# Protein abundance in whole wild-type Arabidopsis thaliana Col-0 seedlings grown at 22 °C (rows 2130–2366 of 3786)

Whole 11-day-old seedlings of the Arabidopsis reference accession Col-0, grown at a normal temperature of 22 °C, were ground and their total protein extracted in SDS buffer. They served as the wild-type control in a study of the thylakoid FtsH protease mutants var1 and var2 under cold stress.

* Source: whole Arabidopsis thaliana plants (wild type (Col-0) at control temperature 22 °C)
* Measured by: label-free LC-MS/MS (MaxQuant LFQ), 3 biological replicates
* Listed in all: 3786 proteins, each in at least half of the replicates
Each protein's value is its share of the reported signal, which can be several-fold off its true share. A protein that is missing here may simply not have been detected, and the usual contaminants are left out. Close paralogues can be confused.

* Protein BONZAI 2 (BON2) | 48 ppm
* 3-deoxy-manno-octulosonate cytidylyltransferase, mitochondrial (KDSB) | 48 ppm
* Glycolipid transfer protein 1 (GLTP1) | 48 ppm
* Annexin D4 (ANN4) | 48 ppm
* ATP-dependent protease La (LON) domain protein (LCP1) | 48 ppm
* Serine/arginine-rich splicing factor RS31 (RS31) | 48 ppm
* Non-specific lipid-transfer protein 10 (LTP10) | 47 ppm
* AT3g23700/MYM9_3 (SRRP1) | 47 ppm
* Protein disulfide-isomerase LQY1, chloroplastic (LQY1) | 47 ppm
* Granule-bound starch synthase 1, chloroplastic/amyloplastic (GBSS1) | 47 ppm
* Polygalacturonate 4-alpha-galacturonosyltransferase (GAUT1) | 47 ppm
* Adenine phosphoribosyltransferase 1, chloroplastic (APT1) | 47 ppm
* Endoglucanase 10 (At1g75680) | 47 ppm
* Vacuolar-sorting protein BRO1 (BRO1) | 47 ppm
* Phosphoinositide phosphatase SAC7 (SAC7) | 47 ppm
* Alkaline-phosphatase-like family protein (At4g29680) | 47 ppm
* Gamma-glutamyl peptidase 3 (GGP3) | 47 ppm
* Transcription factor KUA1 (KUA1/SRM1) | 47 ppm
* Stearoyl-[acyl-carrier-protein] 9-desaturase 5, chloroplastic (S-ACP-DES5) | 47 ppm
* Protein DJ-1 homolog D (DJ1D) | 47 ppm
* Photosystem I reaction center subunit VI-1, chloroplastic (PSAH1) | 47 ppm
* FGGY carbohydrate kinase domain-containing protein (At4g30310) | 47 ppm
* Aspartokinase 1, chloroplastic (AK1) | 47 ppm
* Ras-related protein RABA1c (RABA1C) | 47 ppm
* Microtubule-associated protein TORTIFOLIA1 (TOR1) | 47 ppm
* Dynamin-related protein 3A (DRP3A) | 47 ppm
* Acetolactate synthase small subunit 2, chloroplastic (AHASS2) | 47 ppm
* Probable low-specificity L-threonine aldolase 2 (THA2) | 47 ppm
* Cyclase-like protein 2 (CYCLASE2) | 47 ppm
* Exocyst complex component SEC8 (SEC8) | 47 ppm
* ATP-dependent 6-phosphofructokinase 7 (PFK7/PFK3) | 47 ppm
* AT5g63620/MBK5_9 (HER2) | 47 ppm
* Protein decapping 5 (DCP5) | 46 ppm
* Receptor-like protein kinase FERONIA (FER) | 46 ppm
* MA3 DOMAIN-CONTAINING TRANSLATION REGULATORY FACTOR 3 (MRF3) | 46 ppm
* SH3 domain-containing protein (TASH3) | 46 ppm
* Beta-galactosidase 9 (BGAL9) | 46 ppm
* Starch synthase 3, chloroplastic/amyloplastic (SS3) | 46 ppm
* Polygalacturonase inhibitor 2 (PGIP2) | 46 ppm
* Methionine aminopeptidase 1A (MAP1A) | 46 ppm
* Long chain acyl-CoA synthetase 8 (LACS8) | 46 ppm
* Protein RALF-like 33 (RALFL33/RALF23) | 46 ppm
* 26S proteasome non-ATPase regulatory subunit 1 homolog B (RPN2B) | 46 ppm
* AT5g20160/F5O24_50 (At5g20160) | 46 ppm
* Clathrin light chain 2 (CLC2) | 46 ppm
* Protein disulfide isomerase-like 1-6 (PDIL1-6) | 46 ppm
* Alpha/beta-Hydrolases superfamily protein (At5g20060) | 46 ppm
* Acyl-CoA N-acyltransferases (NAT) superfamily protein (At1g21770) | 46 ppm
* Dual specificity phosphatase Cdc25 (CDC25) | 46 ppm
* ABC transporter F family member 4 (ABCF4) | 46 ppm
* Long chain acyl-CoA synthetase 6, peroxisomal (LACS6) | 46 ppm
* Peptidyl-prolyl cis-trans isomerase CYP21-4 (CYP21-4) | 46 ppm
* Nascent polypeptide-associated complex subunit alpha-like protein 5 (At1g33040) | 46 ppm
* Oxysterol-binding protein-related protein 3C (ORP3C) | 46 ppm
* AT1G78150 protein (At1g78150) | 46 ppm
* Molybdate-anion transporter (At4g27720) | 45 ppm
* Thioredoxin-like protein Clot (At5g42850) | 45 ppm
* UDP-glucuronic acid decarboxylase 1 (UXS1) | 45 ppm
* Transmembrane 9 superfamily member 7 (TMN7) | 45 ppm
* Protein EXORDIUM (EXO) | 45 ppm
* Thioredoxin reductase 1, mitochondrial (NTR1) | 45 ppm
* Elongation factor family protein (EMB2785) | 45 ppm
* Bifunctional D-cysteine desulfhydrase/1-aminocyclopropane-1-carboxylate deaminase, mitochondrial (DCD) | 45 ppm
* Aspartate--tRNA ligase 1, cytoplasmic (At4g26870) | 45 ppm
* OVARIAN TUMOR DOMAIN-containing deubiquitinating enzyme 5 (OTU5) | 45 ppm
* MDIS1-interacting receptor like kinase 2 (MIK2) | 45 ppm
* Protoporphyrinogen oxidase 2, chloroplastic/mitochondrial (PPOX2) | 45 ppm
* Transmembrane 9 superfamily member 11 (TMN11) | 45 ppm
* Peroxidase 67 (PER67) | 45 ppm
* Acyl-CoA N-acyltransferases (NAT) superfamily protein (At5g11340) | 45 ppm
* At2g47960/T9J23.10 (TRAPPC13) | 45 ppm
* Cytochrome c oxidase subunit 5b-2, mitochondrial (COX5B-2) | 45 ppm
* Expressed protein (SWIB6) | 45 ppm
* Lon protease homolog 2, peroxisomal (LON2) | 45 ppm
* Hsp70-Hsp90 organizing protein 2 (HOP2) | 45 ppm
* Calcium-dependent protein kinase 21 (CPK21) | 45 ppm
* Pyruvate, phosphate dikinase regulatory protein 1, chloroplastic (RP1) | 45 ppm
* Phototropin-1 (PHOT1) | 45 ppm
* Small ribosomal subunit protein RACK1x (RACK1C) | 45 ppm
* Phosphoserine aminotransferase 2, chloroplastic (PSAT2) | 45 ppm
* Plasma membrane fusion protein (At5g42765) | 44 ppm
* P-loop containing nucleoside triphosphate hydrolases superfamily protein (MEE13.8) | 44 ppm
* Peptidyl-prolyl cis-trans isomerase FKBP65 (FKBP65) | 44 ppm
* NAD(P)-binding Rossmann-fold superfamily protein (CRL1) | 44 ppm
* Copia-like retroelement pol polyprotein (At2g19680) | 44 ppm
* Protein PLASTID TRANSCRIPTIONALLY ACTIVE 10 (PTAC10) | 44 ppm
* Sm-like protein LSM3A (LSM3A/LSM3B) | 44 ppm
* Heterodimeric geranylgeranyl pyrophosphate synthase large subunit 1, chloroplastic (GGPPS1) | 44 ppm
* Cytochrome P450 97B3, chloroplastic (CYP97B3) | 44 ppm
* Protein CHLORORESPIRATORY REDUCTION 41, chloroplastic (CRR41) | 44 ppm
* Phytyl ester synthase 1, chloroplastic (PES1) | 44 ppm
* Guanylate-binding family protein (GBPL3) | 44 ppm
* GroES-like zinc-binding alcohol dehydrogenase family protein (T5P19_110) | 44 ppm
* Prolyl carboxypeptidase like protein (At4g36195) | 44 ppm
* At1g07750/F24B9_13 (At1g07750) | 44 ppm
* At5g10460 (At5g10460) | 44 ppm
* DJ-1 protein homolog E (DJ1E) | 44 ppm
* Arginine biosynthesis bifunctional protein ArgJ, chloroplastic (At2g37500) | 44 ppm
* Prohibitin-6, mitochondrial (PHB6) | 44 ppm
* ATP-dependent 6-phosphofructokinase 5, chloroplastic (PFK5) | 44 ppm
* Cellulose synthase A catalytic subunit 3 [UDP-forming] (CESA3) | 44 ppm
* Binding partner of ACD11 1 (BPA1) | 44 ppm
* Ferredoxin--NADP reductase, root isozyme 2, chloroplastic (RFNR2) | 44 ppm
* GDSL esterase/lipase At5g45950 (At5g45950) | 44 ppm
* Beta-ketoacyl-[acyl-carrier-protein] synthase III, chloroplastic (At1g62640) | 44 ppm
* [Fructose-bisphosphate aldolase]-lysine N-methyltransferase, chloroplastic (LSMT-L) | 44 ppm
* Tocopherol cyclase, chloroplastic (VTE1) | 44 ppm
* Mitochondrial fission 1 protein A (FIS1A) | 44 ppm
* NADH dehydrogenase [ubiquinone] 1 beta subcomplex subunit 10-B (At3g18410) | 44 ppm
* Large ribosomal subunit protein uL29w (RPL35D) | 44 ppm
* Phosphoribosylaminoimidazole-succinocarboxamide synthase, chloroplastic (PUR7) | 43 ppm
* Cytochrome P450 83A1 (CYP83A1) | 43 ppm
* acid phosphatase (At3g44620) | 43 ppm
* Probable pectate lyase 8 (At3g07010) | 43 ppm
* Riboflavin biosynthesis protein PYRD, chloroplastic (PYRD) | 43 ppm
* NADPH-dependent aldehyde reductase-like protein, chloroplastic (At3g03980) | 43 ppm
* D-lactate dehydrogenase [cytochrome], mitochondrial (DLD) | 43 ppm
* Beta-adaptin-like protein A (BETAA-AD) | 43 ppm
* Dolichyl-diphosphooligosaccharide--protein glycosyltransferase subunit 1A (OST1A) | 43 ppm
* Fructokinase-like 1, chloroplastic (FLN1) | 43 ppm
* GTPase ERA-like, chloroplastic (At5g66470) | 43 ppm
* Syntaxin-71 (SYP71) | 43 ppm
* Transmembrane 9 superfamily member 2 (TMN2) | 43 ppm
* Neurofilament protein-like protein (At3g05900) | 43 ppm
* Short-chain dehydrogenase reductase 4 (SDR4) | 43 ppm
* RAN GTPase-activating protein 1 (RANGAP1) | 43 ppm
* Probable zinc metalloprotease EGY2, chloroplastic (EGY2) | 43 ppm
* Sugar transporter ERD6-like 4 (At1g19450/At1g75220) | 43 ppm
* SIT4 phosphatase-associated family protein (At3g45190) | 43 ppm
* Peptidyl-prolyl cis-trans isomerase CYP22 (CYP22) | 43 ppm
* PGR5-like protein 1B, chloroplastic (PGRL1B) | 43 ppm
* Ras-related protein RABG3c (RABG3C/RABG3D) | 43 ppm
* SIT4 phosphatase-associated family protein (At1g30470) | 43 ppm
* YTH domain-containing protein ECT2 (ECT2) | 42 ppm
* Probable transmembrane GTPase FZO-like, chloroplastic (FZL) | 42 ppm
* Isopentenyl-diphosphate Delta-isomerase I, chloroplastic (IPP1) | 42 ppm
* Pentatricopeptide repeat-containing protein At5g42310, chloroplastic (CRP1) | 42 ppm
* 5-formyltetrahydrofolate cyclo-ligase-like protein COG0212 (COG0212) | 42 ppm
* Non-lysosomal glucosylceramidase (At4g10060) | 42 ppm
* 2-C-methyl-D-erythritol 4-phosphate cytidylyltransferase, chloroplastic (ISPD) | 42 ppm
* protein SLOW GREEN 1, chloroplastic (SG1) | 42 ppm
* FAM91 carboxy-terminus protein (At1g35220) | 42 ppm
* Alpha-galactosidase 1 (AGAL1) | 42 ppm
* Alternative NAD(P)H-ubiquinone oxidoreductase C1, chloroplastic/mitochondrial (NDC1) | 42 ppm
* Homoserine dehydrogenase (At5g21060) | 42 ppm
* SufE-like protein 1, chloroplastic/mitochondrial (SUFE1) | 42 ppm
* DNA gyrase subunit A, chloroplastic/mitochondrial (GYRA) | 42 ppm
* ATP sulfurylase 4, chloroplastic (APS4) | 42 ppm
* Peroxisomal membrane protein 11E (PEX11E) | 42 ppm
* Cytochrome b-c1 complex subunit 9, mitochondrial (QCR9) | 42 ppm
* NAD(P)H-quinone oxidoreductase subunit K, chloroplastic (ndhK) | 42 ppm
* Probable protein phosphatase 2C 80 (At5g66720) | 42 ppm
* At1g29850/F1N18_19 (PDCD5) | 42 ppm
* 4-coumarate--CoA ligase-like 7 (4CLL7) | 42 ppm
* Uncharacterized protein At2g27730, mitochondrial (At2g27730) | 42 ppm
* Universal stress protein PHOS34 (PHOS34) | 42 ppm
* Coatomer subunit beta'-2 (At1g52360) | 42 ppm
* Pyridine nucleotide-disulfide oxidoreductase domain-containing protein 2 (At5g49555) | 41 ppm
* Protein EXORDIUM-like 3 (EXL3) | 41 ppm
* Cell differentiation, Rcd1-like protein (NOT9A) | 41 ppm
* Alkaline/neutral invertase E, chloroplastic (INVE) | 41 ppm
* Proline iminopeptidase (PIP) | 41 ppm
* Isovaleryl-CoA dehydrogenase, mitochondrial (IVD) | 41 ppm
* Inosine triphosphate pyrophosphatase (At4g13720) | 41 ppm
* Putative DNA-binding protein At1g48610 (At1g48610) | 41 ppm
* Protein HOTHEAD (HTH) | 41 ppm
* Serine hydroxymethyltransferase 2, mitochondrial (SHM2) | 41 ppm
* SOUL heme-binding family protein (HBP5) | 41 ppm
* Large ribosomal subunit protein uL30w (RPL7D) | 41 ppm
* Serine/threonine protein phosphatase 2A 55 kDa regulatory subunit B alpha isoform (PP2AB1) | 41 ppm
* AP-4 complex subunit epsilon (At1g31730) | 41 ppm
* At4g01700 (At4g01700) | 41 ppm
* Clathrin interactor EPSIN 1 (EPSIN1) | 41 ppm
* Adenylyl-sulfate kinase 1, chloroplastic (APK1) | 41 ppm
* 14-3-3-like protein GF14 upsilon (GRF5) | 41 ppm
* Multiple inositol polyphosphate phosphatase 1 (At1g09870) | 41 ppm
* Cycloartenol synthase (CAS1) | 41 ppm
* RuvB-like helicase (ISE4) | 40 ppm
* 2-oxoglutarate dehydrogenase, mitochondrial (MPA24.10) | 40 ppm
* Abscisic acid receptor PYR1 (PYR1) | 40 ppm
* Cyclase-like protein 1 (CYCLASE1) | 40 ppm
* Aha1 domain-containing protein (MEC18.18) | 40 ppm
* Actin-related protein 4 (ARP4) | 40 ppm
* Ethanolamine-phosphate cytidylyltransferase (PECT1) | 40 ppm
* Protein DGS1, mitochondrial (DGS1) | 40 ppm
* Bifunctional L-3-cyanoalanine synthase/cysteine synthase D1 (CYSD1) | 40 ppm
* Protein BOBBER 1 (BOB1) | 40 ppm
* ESCRT-related protein CHMP1B (CHMP1B) | 40 ppm
* Peroxidase 21 (PER21) | 40 ppm
* CBL-interacting serine/threonine-protein kinase 26 (CIPK26) | 40 ppm
* Peroxidase 16 (PER16) | 40 ppm
* Calcium-binding EF-hand family protein (At2g44310) | 40 ppm
* LysM domain-containing GPI-anchored protein 2 (LYM2) | 40 ppm
* Thioredoxin superfamily protein (T20H2.2) | 40 ppm
* Ribonuclease T2 family protein (At1g14210) | 40 ppm
* YbaK/aminoacyl-tRNA synthetase-associated domain-containing protein (At1g44835) | 40 ppm
* Peptide deformylase 1B, chloroplastic/mitochondrial (PDF1B) | 40 ppm
* Chaperone protein dnaJ A6, chloroplastic (DJA6) | 40 ppm
* Alpha/beta-Hydrolases superfamily protein (At1g13820) | 40 ppm
* Probable hydroxyacylglutathione hydrolase 2, chloroplastic (GLX2-4) | 40 ppm
* Thylakoid lumenal protein TL20.3, chloroplastic (TL20.3) | 40 ppm
* ER lumen protein retaining receptor family protein (At4g38790) | 40 ppm
* Early endosome antigen (PICC) | 40 ppm
* Protein STRICTOSIDINE SYNTHASE-LIKE 4 (SSL4) | 40 ppm
* RNA-binding protein Y14 (Y14) | 40 ppm
* 1,4-alpha-glucan-branching enzyme 2-1, chloroplastic/amyloplastic (SBE2.1) | 40 ppm
* Naringenin,2-oxoglutarate 3-dioxygenase (F3H) | 40 ppm
* UDP-glycosyltransferase 71B1 (UGT71B1) | 40 ppm
* Appr-1-p processing enzyme family protein (At2g40600) | 39 ppm
* Multiple organellar RNA editing factor 2, chloroplastic (MORF2) | 39 ppm
* Cullin-associated NEDD8-dissociated protein 1 (CAND1) | 39 ppm
* Beta-galactosidase 8 (BGAL8) | 39 ppm
* GCN5-related N-acetyltransferase 8 (GNAT8) | 39 ppm
* AT4g27450/F27G19_50 (At4g27450) | 39 ppm
* At1g48620 (HON5) | 39 ppm
* Beta-galactosidase 6 (BGAL6) | 39 ppm
* soluble epoxide hydrolase (F24M12.40) | 39 ppm
* Peptidyl-prolyl cis-trans isomerase FKBP19, chloroplastic (FKBP19) | 39 ppm
* GrpE protein homolog (EMB1241) | 39 ppm
* AAA-type ATPase family protein (At5g16930) | 39 ppm
* Serine/threonine protein phosphatase 2A 55 kDa regulatory subunit B beta isoform (PP2AB2) | 39 ppm
* Protein EXORDIUM-like 4 (EXL4) | 39 ppm
* AT2G35830 protein (At2g35830) | 39 ppm
* 31 kDa ribonucleoprotein, chloroplastic (CP31A) | 39 ppm
* Phenylalanine ammonia-lyase 2 (PAL2) | 39 ppm
* Vesicle-associated protein 1-2 (PVA12) | 39 ppm
* Octanoyltransferase LIP2, mitochondrial (LIP2) | 39 ppm
* Aminopeptidase (DUF3754) (At3g19340) | 39 ppm
* Anthranilate synthase alpha subunit 2, chloroplastic (ASA2) | 39 ppm
* At1g24050/T23E23_11 (At1g24050) | 39 ppm
* VAMP-like protein YKT61 (YKT61) | 38 ppm
* 50S ribosomal protein L34 (At1g29040) | 38 ppm
* Glutathione S-transferase U27 (GSTU27) | 38 ppm
* Probable inactive purple acid phosphatase 29 (PAP29) | 38 ppm
* Eukaryotic aspartyl protease family protein (At1g66180) | 38 ppm
* Inositol-phosphate phosphatase (VTC4) | 38 ppm
* At1g71950 (SPI-1) | 38 ppm